Cavia porcellus PRKAR1A – Uncharacterized protein [H0V2I5]

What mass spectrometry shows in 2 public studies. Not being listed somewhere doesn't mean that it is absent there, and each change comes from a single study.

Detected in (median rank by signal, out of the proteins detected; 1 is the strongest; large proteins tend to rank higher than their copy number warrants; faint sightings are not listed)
  choroid | #1100 of 6700 (1 study)
  retina | #1100 of 6600 (1 study)
  sclera | #1400 of 6100 (1 study)

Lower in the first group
  aortic constriction plus isoproterenol heart failure vs sham control — left ventricle free wall of guinea pig hearts — 1.6-fold (n=4)